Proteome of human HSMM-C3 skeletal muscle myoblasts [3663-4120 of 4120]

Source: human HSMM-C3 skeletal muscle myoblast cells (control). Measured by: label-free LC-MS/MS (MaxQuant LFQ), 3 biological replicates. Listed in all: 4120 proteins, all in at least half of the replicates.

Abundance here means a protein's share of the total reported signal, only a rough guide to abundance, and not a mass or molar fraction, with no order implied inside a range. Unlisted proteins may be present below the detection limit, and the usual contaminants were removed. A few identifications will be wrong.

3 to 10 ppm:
gene	name
AAR2	Protein AAR2 homolog
ABCB6	ATP-binding cassette sub-family B member 6
ABCC4	ATP-binding cassette sub-family C member 4
ABCD4	Lysosomal cobalamin transporter ABCD4
ACACA	Acetyl-CoA carboxylase 1
ACSF3	Malonate--CoA ligase ACSF3, mitochondrial
ACYP1	Acylphosphatase-1
ADO	2-aminoethanethiol dioxygenase
AFF4	AF4/FMR2 family member 4
AGTRAP	Type-1 angiotensin II receptor-associated protein
ANK2	Ankyrin-2
AP1S2	AP-1 complex subunit sigma-2
ARMCX2	Armadillo repeat-containing X-linked protein 2
ATM	Serine-protein kinase ATM
ATP6V0A2	V-type proton ATPase 116 kDa subunit a 2
ATP6V1H	V-type proton ATPase subunit H
ATPAF2	ATP synthase mitochondrial F1 complex assembly factor 2
AXL	Tyrosine-protein kinase receptor UFO
BABAM1	BRISC and BRCA1-A complex member 1
BRD2	Bromodomain-containing protein 2
BRD7	Bromodomain-containing protein 7
BTAF1	TATA-binding protein-associated factor 172
C1GALT1C1	C1GALT1-specific chaperone 1
C9orf78	Splicing factor C9orf78
CACTIN	Splicing factor Cactin
CAP2	Adenylyl cyclase-associated protein 2
CBX8	Chromobox protein homolog 8
CCDC137	Coiled-coil domain-containing protein 137
CCNY	Cyclin-Y
CD274	Programmed cell death 1 ligand 1
CDC26	Anaphase-promoting complex subunit CDC26
CDC42EP3	Cdc42 effector protein 3
CDKN2AIPNL	CDKN2AIP N-terminal-like protein
CENPC	Centromere protein C
CEP97	Centrosomal protein of 97 kDa
CEPT1	Choline/ethanolaminephosphotransferase 1
CHAC2	Glutathione-specific gamma-glutamylcyclotransferase 2
CHRAC1	Chromatin accessibility complex protein 1
CHTF18	Chromosome transmission fidelity protein 18 homolog
CIAO1	Probable cytosolic iron-sulfur protein assembly protein CIAO1
CIAO2B	Cytosolic iron-sulfur assembly component 2B
CLN5	Bis(monoacylglycero)phosphate synthase CLN5
COIL	Coilin
COL15A1	Collagen alpha-1(XV) chain
COL8A1	Collagen alpha-1(VIII) chain
CST3	Cystatin-C
CTPS2	CTP synthase 2
DBI	Acyl-CoA-binding protein
DDX28	Probable ATP-dependent RNA helicase DDX28
DDX31	ATP-dependent DNA helicase DDX31
DFFA	DNA fragmentation factor subunit alpha
DGAT1	Diacylglycerol O-acyltransferase 1
DHX33	ATP-dependent RNA helicase DHX33
DMD	Dystrophin
DOCK1	Dedicator of cytokinesis protein 1
DOLPP1	Dolichyldiphosphatase 1
DUSP12	Dual specificity protein phosphatase 12
DUSP3	Dual specificity protein phosphatase 3
EHHADH	Peroxisomal bifunctional enzyme
EIF1AY	Eukaryotic translation initiation factor 1A, Y-chromosomal
EIF2B5	Translation initiation factor eIF2B subunit epsilon
EIF4G3	Eukaryotic translation initiation factor 4 gamma 3
ELP1	Elongator complex protein 1
ENDOG	Endonuclease G, mitochondrial
EP300	Histone acetyltransferase p300
EP400	E1A-binding protein p400
FAF1	FAS-associated factor 1
FAM120C	Constitutive coactivator of PPAR-gamma-like protein 2
FAM50A	Protein FAM50A
FARP1	FERM, ARHGEF and pleckstrin domain-containing protein 1
FASTKD5	FAST kinase domain-containing protein 5, mitochondrial
FBXO7	F-box only protein 7
FDX2	Ferredoxin-2, mitochondrial
FMNL3	Formin-like protein 3
FUCA2	Plasma alpha-L-fucosidase
FUNDC2	FUN14 domain-containing protein 2
GAK	Cyclin-G-associated kinase
GALNS	N-acetylgalactosamine-6-sulfatase
GALNT1	Polypeptide N-acetylgalactosaminyltransferase 1
GBP1	Guanylate-binding protein 1
GFM2	Ribosome-releasing factor 2, mitochondrial
GINS3	DNA replication complex GINS protein PSF3
GINS4	DNA replication complex GINS protein SLD5
GIPC1	PDZ domain-containing protein GIPC1
GLRX	Glutaredoxin-1
GMPPA	Mannose-1-phosphate guanylyltransferase regulatory subunit alpha
GNPDA1	Glucosamine-6-phosphate deaminase 1
GPC1	Glypican-1
GSDME	Gasdermin-E
GSK3B	Glycogen synthase kinase-3 beta
GSTM2	Glutathione S-transferase Mu 2
GTF2H4	General transcription factor IIH subunit 4
HAGH	Hydroxyacylglutathione hydrolase, mitochondrial
HDDC2	5'-deoxynucleotidase HDDC2
HERC2	E3 ubiquitin-protein ligase HERC2
HOMER3	Homer protein homolog 3
HSD17B7	3-keto-steroid reductase/17-beta-hydroxysteroid dehydrogenase 7
HSPA2	Heat shock-related 70 kDa protein 2
IDI1	Isopentenyl-diphosphate Delta-isomerase 1
IGFBP7	Insulin-like growth factor-binding protein 7
INPPL1	Phosphatidylinositol 3,4,5-trisphosphate 5-phosphatase 2
INTS9	Integrator complex subunit 9
ITGB3	Integrin beta-3
ITPRID2	Protein ITPRID2
KIF13B	Kinesin-like protein KIF13B
KIF20A	Kinesin-like protein KIF20A
KSR1	Kinase suppressor of Ras 1
LAMTOR4	Ragulator complex protein LAMTOR4
LONP2	Lon protease homolog 2, peroxisomal
LSM1	U6 snRNA-associated Sm-like protein LSm1
LSM14B	Protein LSM14 homolog B
LUZP1	Leucine zipper protein 1
LZTS1	Leucine zipper putative tumor suppressor 1
MAFF	Transcription factor MafF
MARCHF6	E3 ubiquitin-protein ligase MARCHF6
MARVELD1	MARVEL domain-containing protein 1
MAZ	Myc-associated zinc finger protein
MBD3	Methyl-CpG-binding domain protein 3
MEAF6	Chromatin modification-related protein MEAF6
MED18	Mediator of RNA polymerase II transcription subunit 18
MED25	Mediator of RNA polymerase II transcription subunit 25
MEST	Mesoderm-specific transcript homolog protein
MET	Hepatocyte growth factor receptor
METTL15	12S rRNA N(4)-cytidine methyltransferase METTL15
METTL3	N(6)-adenosine-methyltransferase catalytic subunit METTL3
METTL9	Protein-L-histidine N-pros-methyltransferase
MLPH	Melanophilin
MLST8	Target of rapamycin complex subunit LST8
MSRB2	Methionine-R-sulfoxide reductase B2, mitochondrial
MTG1	Mitochondrial ribosome-associated GTPase 1
MTMR9	Myotubularin-related protein 9
MVB12A	Multivesicular body subunit 12A
MXRA8	Matrix remodeling-associated protein 8
NAA25	N-alpha-acetyltransferase 25, NatB auxiliary subunit
NAB2	NGFI-A-binding protein 2
NDUFAF5	Arginine-hydroxylase NDUFAF5, mitochondrial
NOM1	Nucleolar MIF4G domain-containing protein 1
NPTX2	Neuronal pentraxin-2
NR3C1	Glucocorticoid receptor
NT5C	5'(3')-deoxyribonucleotidase, cytosolic type
NTMT1	N-terminal Xaa-Pro-Lys N-methyltransferase 1
NTN5	Netrin-5
NUBP1	Cytosolic Fe-S cluster assembly factor NUBP1
NVL	Nuclear valosin-containing protein-like
OAS3	2'-5'-oligoadenylate synthase 3
OLFML2B	Olfactomedin-like protein 2B
OLFML3	Olfactomedin-like protein 3
OVCA2	Esterase OVCA2
PAM	Peptidyl-glycine alpha-amidating monooxygenase
PAXX	Protein PAXX
PDK1	[Pyruvate dehydrogenase (acetyl-transferring)] kinase isozyme 1, mitochondrial
PECR	Peroxisomal trans-2-enoyl-CoA reductase
PGM2	Phosphopentomutase
PHF1	PHD finger protein 1
PHLDA1	Pleckstrin homology-like domain family A member 1
PHRF1	PHD and RING finger domain-containing protein 1
PIEZO1	Piezo-type mechanosensitive ion channel component 1
PKN2	Serine/threonine-protein kinase N2
PLA2G15	Lysosomal phospholipase A and acyltransferase
PLXNA1	Plexin-A1
POLE2	DNA polymerase epsilon subunit 2
POLG	DNA polymerase subunit gamma-1
POLR1B	DNA-directed RNA polymerase I subunit RPA2
POLR2D	DNA-directed RNA polymerase II subunit RPB4
POLR2J/POLR2J3/POLR2J2	DNA-directed RNA polymerase II subunit RPB11-a
POMGNT1	Protein O-linked-mannose beta-1,2-N-acetylglucosaminyltransferase 1
PRXL2A	Peroxiredoxin-like 2A
PSMG1	Proteasome assembly chaperone 1
PSMG2	Proteasome assembly chaperone 2
PTGS1	Prostaglandin G/H synthase 1
PTPMT1	Phosphatidylglycerophosphatase and protein-tyrosine phosphatase 1
PTPRK	Receptor-type tyrosine-protein phosphatase kappa
PURA	Transcriptional activator protein Pur-alpha
PUS7	Pseudouridylate synthase 7 homolog
PXMP2	Peroxisomal membrane protein 2
PYCR3	Pyrroline-5-carboxylate reductase 3
RAB43	Ras-related protein Rab-43
RAB9A	Ras-related protein Rab-9A
RBBP6	E3 ubiquitin-protein ligase RBBP6
RBM19	Probable RNA-binding protein 19
RBM34	RNA-binding protein 34
RBM6	RNA-binding protein 6
RBMX2	RNA-binding motif protein, X-linked 2
RBPMS	RNA-binding protein with multiple splicing
REEP4	Receptor expression-enhancing protein 4
RETREG2	Reticulophagy regulator 2
RFX1	MHC class II regulatory factor RFX1
RMND5A	E3 ubiquitin-protein transferase RMND5A
RPS6KA3	Ribosomal protein S6 kinase alpha-3
RRP7A	Ribosomal RNA-processing protein 7 homolog A
RTN4IP1	NAD(P)H oxidoreductase RTN4IP1, mitochondrial
RWDD4	RWD domain-containing protein 4
RYR1	Ryanodine receptor 1
S100A2	Protein S100-A2
SAAL1	Protein SAAL1
SCD	Stearoyl-CoA desaturase
SDE2	Splicing regulator SDE2
SDR39U1	Epimerase family protein SDR39U1
SEC22A	Vesicle-trafficking protein SEC22a
SELENOK	Selenoprotein K
SENP1	Sentrin-specific protease 1
SERINC1	Serine incorporator 1
SERPINB2	Plasminogen activator inhibitor 2
SGCE	Epsilon-sarcoglycan
SHC1	SHC-transforming protein 1
SLC30A9	Proton-coupled zinc antiporter SLC30A9, mitochondrial
SLC33A1	Acetyl-coenzyme A transporter 1
SLC38A4	Sodium-coupled neutral amino acid transporter 4
SLC39A10	Zinc transporter ZIP10
SLC41A3	Solute carrier family 41 member 3
SLC5A3	Sodium/myo-inositol cotransporter
SMARCAL1	SWI/SNF-related matrix-associated actin-dependent regulator of chromatin subfamily A-like protein 1
SOS1	Son of sevenless homolog 1
SS18L1	Calcium-responsive transactivator
STRIP1	Striatin-interacting protein 1
STX8	Syntaxin-8
SUOX	Sulfite oxidase, mitochondrial
TAF4	Transcription initiation factor TFIID subunit 4
TAMM41	Phosphatidate cytidylyltransferase, mitochondrial
TAX1BP3	Tax1-binding protein 3
TBC1D10B	TBC1 domain family member 10B
TBC1D15	TBC1 domain family member 15
TEFM	Transcription elongation factor, mitochondrial
TJP2	Tight junction protein 2
TMEM181	Transmembrane protein 181
TMEM201	Transmembrane protein 201
TOMM34	Mitochondrial import receptor subunit TOM34
TRMT1	tRNA (guanine(26)-N(2))-dimethyltransferase
TTLL12	Tubulin--tyrosine ligase-like protein 12
UBA7	Ubiquitin-like modifier-activating enzyme 7
UBE2S	Ubiquitin-conjugating enzyme E2 S
UCHL3	Ubiquitin carboxyl-terminal hydrolase isozyme L3
UGGT2	UDP-glucose:glycoprotein glucosyltransferase 2
URB1	Nucleolar pre-ribosomal-associated protein 1
URB2	Unhealthy ribosome biogenesis protein 2 homolog
USE1	Vesicle transport protein USE1
USF2	Upstream stimulatory factor 2
USP11	Ubiquitin carboxyl-terminal hydrolase 11
USP13	Ubiquitin carboxyl-terminal hydrolase 13
USP15	Ubiquitin carboxyl-terminal hydrolase 15
VAC14	Protein VAC14 homolog
VCAN	Versican core protein
VMA12	Vacuolar ATPase assembly protein VMA12
VPS25	Vacuolar protein-sorting-associated protein 25
WDR46	WD repeat-containing protein 46
WDR47	WD repeat-containing protein 47
ZBTB20	Zinc finger and BTB domain-containing protein 20
ZC3H11A	Zinc finger CCCH domain-containing protein 11A
ZNF148	Zinc finger protein 148
ZNF280C	Zinc finger protein 280C
ZNF428	Zinc finger protein 428
ZNF787	Zinc finger protein 787
ZWILCH	Protein zwilch homolog

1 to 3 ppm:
symbol	description
AACS	Acetoacetyl-CoA synthetase
AAK1	AP2-associated protein kinase 1
AARSD1	Alanyl-tRNA editing protein Aarsd1
ABHD14B	Putative protein-lysine deacylase ABHD14B
ACOT9	Acyl-coenzyme A thioesterase 9, mitochondrial
AFDN	Afadin
AGAP1	Arf-GAP with GTPase, ANK repeat and PH domain-containing protein 1
AKAP13	A-kinase anchor protein 13
ALDH1L1	Cytosolic 10-formyltetrahydrofolate dehydrogenase
ALDH3B1/ALDH3B2	Aldehyde dehydrogenase family 3 member B1
ANAPC16	Anaphase-promoting complex subunit 16
APPL2	DCC-interacting protein 13-beta
ARFGAP1	ADP-ribosylation factor GTPase-activating protein 1
ARFGEF1	Brefeldin A-inhibited guanine nucleotide-exchange protein 1
ARFGEF2	Brefeldin A-inhibited guanine nucleotide-exchange protein 2
ARFRP1	ADP-ribosylation factor-related protein 1
ARHGAP31	Rho GTPase-activating protein 31
ARRB1	Beta-arrestin-1
AURKA	Aurora kinase A
B3GALT6	Beta-1,3-galactosyltransferase 6
B4GALNT1	Beta-1,4 N-acetylgalactosaminyltransferase 1
B4GALT1	Beta-1,4-galactosyltransferase 1
BAD	Bcl2-associated agonist of cell death
BIRC5	Baculoviral IAP repeat-containing protein 5
CAAP1	Caspase activity and apoptosis inhibitor 1
CASP6	Caspase-6
CASP7	Caspase-7
CBR4	3-oxoacyl-[acyl-carrier-protein] reductase
CCNB1	G2/mitotic-specific cyclin-B1
CDCA2	Cell division cycle-associated protein 2
CDK6	Cyclin-dependent kinase 6
CDK8/CDK19	Cyclin-dependent kinase 8
CDYL	Chromodomain Y-like protein
CENPN	Centromere protein N
CENPV	Centromere protein V
CLMN	Calmin
COA1	Cytochrome c oxidase assembly factor 1 homolog
COL12A1	Collagen alpha-1(XII) chain
COL18A1	Collagen alpha-1(XVIII) chain
COL5A1	Collagen alpha-1(V) chain
CTHRC1	Collagen triple helix repeat-containing protein 1
CXXC1	CXXC-type zinc finger protein 1
CYBRD1	Plasma membrane ascorbate-dependent reductase CYBRD1
DAAM2	Disheveled-associated activator of morphogenesis 2
DDX10	Probable ATP-dependent RNA helicase DDX10
DESI2	Deubiquitinase DESI2
DHX29	ATP-dependent RNA helicase DHX29
DMAC2L	ATP synthase subunit s, mitochondrial
DNMBP	Dynamin-binding protein
DPYD	Dihydropyrimidine dehydrogenase [NADP(+)]
DRG2	Developmentally-regulated GTP-binding protein 2
ECHDC3	Enoyl-CoA hydratase domain-containing protein 3, mitochondrial
EEFSEC	Selenocysteine-specific elongation factor
EXOC2	Exocyst complex component 2
FAM234A	Protein FAM234A
FBN1	Fibrillin-1
FBXL20	F-box/LRR-repeat protein 20
FIBP	Acidic fibroblast growth factor intracellular-binding protein
FTH1	Ferritin heavy chain
GAA	Lysosomal alpha-glucosidase
GABARAPL2	Gamma-aminobutyric acid receptor-associated protein-like 2
GAMT	Guanidinoacetate N-methyltransferase
GK/GK3	Glycerol kinase
GNPNAT1	Glucosamine 6-phosphate N-acetyltransferase
GPC6	Glypican-6
GPSM1	G-protein-signaling modulator 1
GTF2B	Transcription initiation factor IIB
HDHD2	Haloacid dehalogenase-like hydrolase domain-containing protein 2
HMGN5	High mobility group nucleosome-binding domain-containing protein 5
HSPB6	Heat shock protein beta-6
INA	Alpha-internexin
INTS11	Integrator complex subunit 11
ITGA2	Integrin alpha-2
KCTD12	BTB/POZ domain-containing protein KCTD12
KDM5A	Lysine-specific demethylase 5A
KIAA1217	Sickle tail protein homolog
KMT2A	Histone-lysine N-methyltransferase 2A
L1CAM	Neural cell adhesion molecule L1
LENG8	Leukocyte receptor cluster member 8
LRCH1	Leucine-rich repeat and calponin homology domain-containing protein 1
MAP1S	Microtubule-associated protein 1S
MAP3K20	Mitogen-activated protein kinase kinase kinase 20
MBLAC2	Acyl-coenzyme A thioesterase MBLAC2
MED4	Mediator of RNA polymerase II transcription subunit 4
MED6	Mediator of RNA polymerase II transcription subunit 6
MEF2D	Myocyte-specific enhancer factor 2D
METTL13	eEF1A lysine and N-terminal methyltransferase
MMTAG2	Multiple myeloma tumor-associated protein 2
MON2	Protein MON2 homolog
MPV17L2	Mpv17-like protein 2
MRFAP1	MORF4 family-associated protein 1
MRGBP	MRG/MORF4L-binding protein
MRPL52	Large ribosomal subunit protein mL52
MSTN	Growth/differentiation factor 8
MTSS2	Protein MTSS 2
MX1	Interferon-induced GTP-binding protein Mx1
NADK2	NAD kinase 2, mitochondrial
NBN	Nibrin
NCBP2AS2	Protein NCBP2AS2
NCKIPSD	NCK-interacting protein with SH3 domain
NELFA	Negative elongation factor A
NEPRO	Nucleolus and neural progenitor protein
NFXL1	NF-X1-type zinc finger protein NFXL1
NIBAN1	Protein Niban 1
NKRF	NF-kappa-B-repressing factor
NMD3	60S ribosomal export protein NMD3
NRBP1	Nuclear receptor-binding protein
NSUN5	28S rRNA (cytosine-C(5))-methyltransferase
NT5C3A	Cytosolic 5'-nucleotidase 3A
NUDT16L1	Tudor-interacting repair regulator protein
NUDT19	Acyl-coenzyme A diphosphatase NUDT19
NUP210	Nuclear pore membrane glycoprotein 210
ORC4	Origin recognition complex subunit 4
PAAF1	Proteasomal ATPase-associated factor 1
PAG1	Phosphoprotein associated with glycosphingolipid-enriched microdomains 1
PANX1	Pannexin-1
PARS2	Probable proline--tRNA ligase, mitochondrial
PCYT1A	Choline-phosphate cytidylyltransferase A
PEX1	Peroxisomal ATPase PEX1
PEX16	Peroxisomal membrane protein PEX16
PI4K2B	Phosphatidylinositol 4-kinase type 2-beta
PITX3	Pituitary homeobox 3
PLAT	Tissue-type plasminogen activator
PMF1	Polyamine-modulated factor 1
PNMA1	Paraneoplastic antigen Ma1
PNPO	Pyridoxine-5'-phosphate oxidase
POLR3C	DNA-directed RNA polymerase III subunit RPC3
PPP4R1	Serine/threonine-protein phosphatase 4 regulatory subunit 1
PPP6R2	Serine/threonine-protein phosphatase 6 regulatory subunit 2
PQBP1	Polyglutamine-binding protein 1
PRIM1	DNA primase small subunit
PTAR1	Protein prenyltransferase alpha subunit repeat-containing protein 1
PYCARD	Apoptosis-associated speck-like protein containing a CARD
RABAC1	Prenylated Rab acceptor protein 1
RABGAP1	Rab GTPase-activating protein 1
RAI1	Retinoic acid-induced protein 1
RDH13	Retinol dehydrogenase 13
RDH5	Retinol dehydrogenase 5
RIOX2	Ribosomal oxygenase 2
RPRD1A	Regulation of nuclear pre-mRNA domain-containing protein 1A
RRAGC/RRAGD	Ras-related GTP-binding protein C
RSBN1L	Lysine-specific demethylase RSBN1L
RUSF1	RUS family member 1
SAMD9	Sterile alpha motif domain-containing protein 9
SARM1	NAD(+) hydrolase SARM1
SCD5	Stearoyl-CoA desaturase 5
SERPINB8	Serpin B8
SETD7	Histone-lysine N-methyltransferase SETD7
SFSWAP	Splicing factor, suppressor of white-apricot homolog
SH3GLB2	Endophilin-B2
SHMT1	Serine hydroxymethyltransferase, cytosolic
SLC27A1	Long-chain fatty acid transport protein 1
SNRNP27	U4/U6.U5 small nuclear ribonucleoprotein 27 kDa protein
SORT1	Sortilin
SPR	Sepiapterin reductase
STAMBP	STAM-binding protein
STARD13	StAR-related lipid transfer protein 13
STAT3	Signal transducer and activator of transcription 3
STAT6	Signal transducer and activator of transcription 6
SV2A	Synaptic vesicle glycoprotein 2A
SYF2	Pre-mRNA-splicing factor SYF2
TACC1	Transforming acidic coiled-coil-containing protein 1
TBL1X/TBL1Y	F-box-like/WD repeat-containing protein TBL1X
TBP	TATA-box-binding protein
TCTN3	Tectonic-3
TES	Testin
TGFBR2	TGF-beta receptor type-2
THEM4	Acyl-coenzyme A thioesterase THEM4
THEM6	Protein THEM6
TJAP1	Tight junction-associated protein 1
TMEM263	Transmembrane protein 263
TMPPE	Transmembrane protein with metallophosphoesterase domain
TOP3A	DNA topoisomerase 3-alpha
TPRG1L	Tumor protein p63-regulated gene 1-like protein
TPRKB	EKC/KEOPS complex subunit TPRKB
TTF2	Transcription termination factor 2
UBE3C	Ubiquitin-protein ligase E3C
UBR7	Putative E3 ubiquitin-protein ligase UBR7
UCHL1	Ubiquitin carboxyl-terminal hydrolase isozyme L1
UNG	Uracil-DNA glycosylase
UQCC1	Ubiquinol-cytochrome c reductase complex assembly factor 1
UVRAG	UV radiation resistance-associated gene protein
VPS26C	Vacuolar protein sorting-associated protein 26C
WASHC3	WASH complex subunit 3
WDFY2	WD repeat and FYVE domain-containing protein 2
WDR11	WD repeat-containing protein 11
WDR6	tRNA (34-2'-O)-methyltransferase regulator WDR6
WDR70	WD repeat-containing protein 70
XPO7	Exportin-7
XRCC4	DNA repair protein XRCC4
XRN1	5'-3' exoribonuclease 1
ZKSCAN8	Zinc finger protein with KRAB and SCAN domains 8
ZMYM2	Zinc finger MYM-type protein 2

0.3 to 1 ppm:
gene	name
ALPL	Alkaline phosphatase, tissue-nonspecific isozyme
ATP1A2	Sodium/potassium-transporting ATPase subunit alpha-2
BCAT2	Branched-chain-amino-acid aminotransferase, mitochondrial
CCDC86	Coiled-coil domain-containing protein 86
CGAS	Cyclic GMP-AMP synthase
CLGN	Calmegin
GET1	Guided entry of tail-anchored proteins factor 1
HERC5	E3 ISG15--protein ligase HERC5
MLLT1	Protein ENL
PRDM12	PR domain zinc finger protein 12
TNIP1	TNFAIP3-interacting protein 1
TRAF2	TNF receptor-associated factor 2